Chlorocebus sabaeus WRAP53 – WD repeat containing antisense to TP53

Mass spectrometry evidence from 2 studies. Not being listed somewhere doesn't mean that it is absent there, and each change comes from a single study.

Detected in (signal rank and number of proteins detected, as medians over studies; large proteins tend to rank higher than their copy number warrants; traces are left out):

COS-7 cells | rank 4400 of 7900 (1 study)
Vero E6 cells (Chlorocebus sabaeus with Severe acute respiratory syndrome coronavirus 2) | rank 4100 of 6100 (1 study)
Vero E6 cells | rank 4200 of 6100 (1 study)